**Cbr4, 3-oxoacyl-[acyl-carrier-protein] reductase, Rattus norvegicus**

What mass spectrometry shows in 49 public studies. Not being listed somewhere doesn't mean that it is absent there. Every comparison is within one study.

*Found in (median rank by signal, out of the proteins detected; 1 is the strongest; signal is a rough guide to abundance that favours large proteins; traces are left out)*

kidney tubules — #580 of 5900 (1 study)
glomerulus — #1000 of 6200 (1 study)
right ventricle — #1100 of 5300 (1 study)
left ventricle — #1100 of 5400 (1 study)
heart — #1100 of 4000 (11 studies, middle half 1000 to 1400)
NR8383 cells — #1400 of 6000 (1 study)
liver — #1100 of 3000 (14 studies, middle half 960 to 1300)
kidney — #1400 of 4000 (6 studies, 940 to 2400)
right atrium — #1700 of 5700 (1 study)
left atrium — #1700 of 5600 (1 study)
heart left ventricle — #1400 of 3300 (4 studies, 1300 to 2100)
spermatocytes — #1600 of 4300 (1 study)
primary hepatocytes — #1200 of 2200 (1 study)
heart ventricle — #1200 of 2100 (1 study)
spermatids — #1700 of 4200 (1 study)
testis — #1500 of 3000 (4 studies, 1300 to 3000)
atrial cardiomyocytes — #2000 of 4400 (1 study)
Sertoli cells — #2300 of 4400 (1 study)
lateral septum — #2300 of 3800 (1 study)
neurointermediate lobe of pituitary — #3700 of 7400 (2 studies)
brain — #3400 of 6100 (2 studies, 2400 to 4300)
bone marrow mesenchymal stromal cells — #4000 of 7300 (1 study)
cerebellar white matter — #3400 of 4900 (1 study)
frontal cortex — #3800 of 5800 (2 studies, 3400 to 4300)
INS-1E cells — #5200 of 10000 (1 study)
cultured neuronal cells — #4200 of 6300 (1 study)
hippocampus — #5100 of 8500 (2 studies, 4200 to 6000)
heart primordium — #4900 of 7200 (1 study)

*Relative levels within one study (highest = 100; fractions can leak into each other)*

right ventricle 100, left ventricle 100, right atrium 47, left atrium 46
liver 100, heart 66, kidney 66, testis 34, down to lung 7
kidney 100, testis 67, skeletal muscle 18, lung 15
fractions of INS-1E cells: membranes 100, whole 36, nucleus 23

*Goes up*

membrane-enriched fraction of rat L6 myoblast cell line differentiated into myotubes | 3 days of differentiation vs undifferentiated myoblasts | 1.4-fold (n=3)
membrane-enriched fraction of rat L6 myoblast cell line differentiated into myotubes | 7-day myotubes vs undifferentiated myoblasts | 2.5-fold (n=3)

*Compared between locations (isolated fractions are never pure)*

Rattus norvegicus | brain vs liver | 2.9-fold lower (n=3)
Rattus norvegicus INS-1E cells | membrane fraction vs total lysate | 2.2-fold higher (n=3)
Rattus norvegicus | kidney vs lung | 9.4-fold higher (n=8, technical repeats)
Rattus norvegicus | tubules vs glomeruli, after ex vivo perifusion | 2.3-fold higher (n=3)
heart tissue of rats | left atrium vs left ventricle | 2.2-fold lower (n=3)
Rattus norvegicus | liver vs brain | 7.6-fold higher (n=8, technical repeats)
Rattus norvegicus | lung vs kidney | 7-fold lower (n=4)
Rattus norvegicus | skeletal muscle vs liver, both fresh frozen | 1.8-fold lower (n=4)
heart tissue of rats | right atrium vs right ventricle | 2.1-fold lower (n=3)
Rattus norvegicus | skeletal muscle vs heart | 2.4-fold lower (n=8, technical repeats)
Rattus norvegicus | leg muscle vs kidney | 5-fold lower (n=4)
Rattus norvegicus | testis vs liver | 1.6-fold lower (n=3)